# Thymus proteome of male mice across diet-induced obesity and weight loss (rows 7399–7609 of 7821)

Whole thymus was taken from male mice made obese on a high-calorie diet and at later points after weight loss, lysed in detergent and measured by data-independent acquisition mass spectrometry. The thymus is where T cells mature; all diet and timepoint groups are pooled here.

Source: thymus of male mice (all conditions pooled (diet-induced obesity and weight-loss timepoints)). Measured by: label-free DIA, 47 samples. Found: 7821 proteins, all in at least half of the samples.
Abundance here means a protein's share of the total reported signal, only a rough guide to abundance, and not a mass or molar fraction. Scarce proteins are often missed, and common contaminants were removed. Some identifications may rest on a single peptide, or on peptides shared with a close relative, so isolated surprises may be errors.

| Rank | Gene name | Abundance (ppm) | Found in |
| --- | --- | --- | --- |
| 7399 | Fmnl3 | 2.3 | 47/47 |
| 7400 | Dst | 2.3 | 47/47 |
| 7401 | Asap2 | 2.3 | 47/47 |
| 7402 | Sav1 | 2.3 | 35/47 |
| 7403 | Myl10 | 2.3 | 35/47 |
| 7404 | Tcp11l1 | 2.3 | 47/47 |
| 7405 | Ogg1 | 2.3 | 39/47 |
| 7406 | Shroom3 | 2.3 | 42/47 |
| 7407 | Apobec1 | 2.3 | 44/47 |
| 7408 | Zfyve26 | 2.3 | 47/47 |
| 7409 | Pwwp2a | 2.3 | 46/47 |
| 7410 | Ddr1 | 2.3 | 43/47 |
| 7411 | Ulk1 | 2.3 | 47/47 |
| 7412 | Grk3 | 2.3 | 47/47 |
| 7413 | Zfp646 | 2.2 | 47/47 |
| 7414 | Dna2 | 2.2 | 47/47 |
| 7415 | Tnip2 | 2.2 | 47/47 |
| 7416 | Cpne9/Cpne5/Cpne8 | 2.2 | 37/47 |
| 7417 | Lztr1 | 2.2 | 47/47 |
| 7418 | Nsrp1 | 2.2 | 47/47 |
| 7419 | Slx4ip | 2.2 | 46/47 |
| 7420 | Tmem59 | 2.2 | 44/47 |
| 7421 | Srgap1 | 2.2 | 44/47 |
| 7422 | Zfp36l2 | 2.2 | 36/47 |
| 7423 | Rexo1 | 2.2 | 46/47 |
| 7424 | Pik3r2 | 2.2 | 44/47 |
| 7425 | Ankrd11 | 2.2 | 47/47 |
| 7426 | Mul1 | 2.2 | 36/47 |
| 7427 | Fkbp7 | 2.2 | 41/47 |
| 7428 | Abcc9 | 2.2 | 39/47 |
| 7429 | Zcchc4 | 2.2 | 37/47 |
| 7430 | Znf319 | 2.2 | 43/47 |
| 7431 | Fam241b | 2.2 | 47/47 |
| 7432 | Nhej1 | 2.2 | 42/47 |
| 7433 | Maff | 2.2 | 25/47 |
| 7434 | Slc7a8 | 2.2 | 47/47 |
| 7435 | Ip6k1 | 2.2 | 46/47 |
| 7436 | Unkl | 2.2 | 40/47 |
| 7437 | Cdca2 | 2.2 | 47/47 |
| 7438 | Rab37 | 2.2 | 45/47 |
| 7439 | Fanca | 2.2 | 47/47 |
| 7440 | Unc119 | 2.2 | 47/47 |
| 7441 | Irag1 | 2.2 | 44/47 |
| 7442 | Mr1 | 2.2 | 44/47 |
| 7443 | Gtpbp8 | 2.2 | 37/47 |
| 7444 | Ssh2 | 2.2 | 47/47 |
| 7445 | Rab15 | 2.2 | 46/47 |
| 7446 | Thbs4 | 2.2 | 47/47 |
| 7447 | Slc39a1 | 2.1 | 40/47 |
| 7448 | Cep95 | 2.1 | 44/47 |
| 7449 | Manbal | 2.1 | 47/47 |
| 7450 | Myl6b | 2.1 | 41/47 |
| 7451 | Efnb2 | 2.1 | 31/47 |
| 7452 | Igfals | 2.1 | 45/47 |
| 7453 | Tspan15 | 2.1 | 25/47 |
| 7454 | Jmjd8 | 2.1 | 27/47 |
| 7455 | Fuca2 | 2.1 | 28/47 |
| 7456 | Patj | 2.1 | 47/47 |
| 7457 | Slc38a9 | 2.1 | 44/47 |
| 7458 | Arsk | 2.1 | 47/47 |
| 7459 | Spock2 | 2.1 | 44/47 |
| 7460 | Enpp3 | 2.1 | 26/47 |
| 7461 | Foxc1 | 2.1 | 26/47 |
| 7462 | Shfl | 2.1 | 31/47 |
| 7463 | Herpud1 | 2.1 | 46/47 |
| 7464 | Polr3d | 2.1 | 45/47 |
| 7465 | Ctso | 2.1 | 47/47 |
| 7466 | Mtf1 | 2.1 | 32/47 |
| 7467 | Pcnx3 | 2.1 | 47/47 |
| 7468 | Cenpe | 2.1 | 47/47 |
| 7469 | Znf185 | 2.1 | 46/47 |
| 7470 | P2ry13 | 2.1 | 46/47 |
| 7471 | Pex1 | 2.1 | 47/47 |
| 7472 | Ablim2 | 2.1 | 34/47 |
| 7473 | Fam76a | 2.1 | 42/47 |
| 7474 | Adh7 | 2.1 | 27/47 |
| 7475 | Mastl | 2.1 | 44/47 |
| 7476 | Arel1 | 2 | 43/47 |
| 7477 | St6galnac4 | 2 | 38/47 |
| 7478 | Angptl1 | 2 | 47/47 |
| 7479 | Rpusd1 | 2 | 43/47 |
| 7480 | Ccdc57 | 2 | 31/47 |
| 7481 | Utp14b | 2 | 38/47 |
| 7482 | Urgcp | 2 | 47/47 |
| 7483 | Bmi1 | 2 | 43/47 |
| 7484 | Depdc5 | 2 | 47/47 |
| 7485 | Ptpn14 | 2 | 45/47 |
| 7486 | Wfdc2 | 2 | 29/47 |
| 7487 | Tnrc6a | 2 | 47/47 |
| 7488 | Pstpip2 | 2 | 44/47 |
| 7489 | Evpl | 2 | 37/47 |
| 7490 | Eif2ak4 | 2 | 43/47 |
| 7491 | Tbc1d23 | 1.9 | 41/47 |
| 7492 | Cdkn2d | 1.9 | 25/47 |
| 7493 | Fbxo46 | 1.9 | 47/47 |
| 7494 | Vezt | 1.9 | 37/47 |
| 7495 | Znhit1 | 1.9 | 40/47 |
| 7496 | Spata2 | 1.9 | 43/47 |
| 7497 | Antxr1 | 1.9 | 46/47 |
| 7498 | Rab3b | 1.9 | 33/47 |
| 7499 | Gk5 | 1.9 | 46/47 |
| 7500 | Tnrc6c | 1.9 | 47/47 |
| 7501 | Brwd1 | 1.9 | 46/47 |
| 7502 | Adgrf5 | 1.9 | 32/47 |
| 7503 | Dgkg | 1.9 | 32/47 |
| 7504 | Cptp | 1.9 | 46/47 |
| 7505 | Vps8 | 1.9 | 46/47 |
| 7506 | Dcaf10 | 1.9 | 44/47 |
| 7507 | Ppfibp2 | 1.9 | 46/47 |
| 7508 | Pet117 | 1.9 | 44/47 |
| 7509 | Spns1 | 1.9 | 46/47 |
| 7510 | Gtdc1 | 1.9 | 42/47 |
| 7511 | Osbpl3 | 1.9 | 47/47 |
| 7512 | Nefl | 1.9 | 47/47 |
| 7513 | Serpina7 | 1.9 | 46/47 |
| 7514 | Asb14 | 1.9 | 26/47 |
| 7515 | Inip | 1.9 | 47/47 |
| 7516 | R3hcc1 | 1.9 | 47/47 |
| 7517 | Q80W69 | 1.8 | 47/47 |
| 7518 | Shq1 | 1.8 | 47/47 |
| 7519 | Mecom | 1.8 | 31/47 |
| 7520 | Numbl | 1.8 | 42/47 |
| 7521 | Piezo1 | 1.8 | 47/47 |
| 7522 | Ap4e1 | 1.8 | 47/47 |
| 7523 | Brwd3 | 1.8 | 38/47 |
| 7524 | Rubcn | 1.8 | 45/47 |
| 7525 | Znf276 | 1.8 | 47/47 |
| 7526 | Cfap418 | 1.8 | 47/47 |
| 7527 | Polg | 1.8 | 42/47 |
| 7528 | Tmem131 | 1.8 | 47/47 |
| 7529 | Kit | 1.8 | 47/47 |
| 7530 | Raver2 | 1.8 | 31/47 |
| 7531 | Sgo2a | 1.8 | 44/47 |
| 7532 | Nabp2 | 1.8 | 36/47 |
| 7533 | E2f8 | 1.8 | 47/47 |
| 7534 | Rest | 1.8 | 47/47 |
| 7535 | Sec14l4 | 1.8 | 26/47 |
| 7536 | Aqp7 | 1.8 | 36/47 |
| 7537 | Tomm40l | 1.8 | 47/47 |
| 7538 | Pttg1 | 1.8 | 45/47 |
| 7539 | Mto1 | 1.8 | 46/47 |
| 7540 | Dync1i1 | 1.8 | 47/47 |
| 7541 | Tmco4 | 1.7 | 47/47 |
| 7542 | Rpgr | 1.7 | 24/47 |
| 7543 | Creld1 | 1.7 | 35/47 |
| 7544 | Phf11 | 1.7 | 47/47 |
| 7545 | Edrf1 | 1.7 | 47/47 |
| 7546 | Mfsd14a | 1.7 | 44/47 |
| 7547 | Mgat5 | 1.7 | 47/47 |
| 7548 | Dock4 | 1.7 | 47/47 |
| 7549 | P06320 | 1.7 | 41/47 |
| 7550 | Pkia | 1.7 | 47/47 |
| 7551 | Cd79b | 1.7 | 31/47 |
| 7552 | Tmem39b | 1.7 | 39/47 |
| 7553 | Dop1a | 1.7 | 47/47 |
| 7554 | Mzt1 | 1.7 | 38/47 |
| 7555 | Snapc2 | 1.7 | 45/47 |
| 7556 | Pign | 1.7 | 36/47 |
| 7557 | Dgcr6 | 1.7 | 43/47 |
| 7558 | Knop1 | 1.7 | 36/47 |
| 7559 | Cpb2 | 1.7 | 25/47 |
| 7560 | Sprtn | 1.6 | 47/47 |
| 7561 | Ttc3 | 1.6 | 41/47 |
| 7562 | Cul7 | 1.6 | 47/47 |
| 7563 | Anapc13 | 1.6 | 40/47 |
| 7564 | Emcn | 1.6 | 45/47 |
| 7565 | Mllt10 | 1.6 | 47/47 |
| 7566 | Fam219b | 1.6 | 46/47 |
| 7567 | Rgn | 1.6 | 36/47 |
| 7568 | Plxnb1 | 1.6 | 45/47 |
| 7569 | Cpe | 1.6 | 32/47 |
| 7570 | Myoz2 | 1.6 | 29/47 |
| 7571 | Heatr5a | 1.6 | 47/47 |
| 7572 | Akap5 | 1.6 | 25/47 |
| 7573 | Sos1 | 1.5 | 47/47 |
| 7574 | Rcor3 | 1.5 | 41/47 |
| 7575 | Tank | 1.5 | 32/47 |
| 7576 | Tep1 | 1.5 | 47/47 |
| 7577 | Smim29 | 1.5 | 35/47 |
| 7578 | Tasor2 | 1.5 | 39/47 |
| 7579 | Znf354b | 1.5 | 44/47 |
| 7580 | Cdk20 | 1.5 | 29/47 |
| 7581 | Ptpro | 1.5 | 47/47 |
| 7582 | Cpeb3/Cpeb2 | 1.5 | 41/47 |
| 7583 | Pde1c | 1.5 | 43/47 |
| 7584 | Btbd9 | 1.5 | 47/47 |
| 7585 | Foxred1 | 1.5 | 31/47 |
| 7586 | COA4 | 1.5 | 38/47 |
| 7587 | Fem1b | 1.5 | 47/47 |
| 7588 | Snx24 | 1.5 | 47/47 |
| 7589 | Nin | 1.5 | 47/47 |
| 7590 | Cend1 | 1.5 | 47/47 |
| 7591 | Gucy2c | 1.4 | 46/47 |
| 7592 | Lyrm9 | 1.4 | 40/47 |
| 7593 | Selp | 1.4 | 40/47 |
| 7594 | Gap43 | 1.4 | 43/47 |
| 7595 | Q9CQ90 | 1.4 | 41/47 |
| 7596 | Ccnb2 | 1.4 | 47/47 |
| 7597 | Nrgn | 1.4 | 39/47 |
| 7598 | Comp | 1.4 | 29/47 |
| 7599 | Cd19 | 1.4 | 38/47 |
| 7600 | Cyp2b10 | 1.4 | 29/47 |
| 7601 | Klhl3 | 1.4 | 41/47 |
| 7602 | Krcc1 | 1.4 | 37/47 |
| 7603 | Map4k3 | 1.4 | 35/47 |
| 7604 | Cldn7 | 1.4 | 42/47 |
| 7605 | Cramp1 | 1.4 | 47/47 |
| 7606 | Polr3h | 1.4 | 37/47 |
| 7607 | Strip2 | 1.4 | 46/47 |
| 7608 | Clk4 | 1.3 | 45/47 |
| 7609 | Icoslg | 1.3 | 26/47 |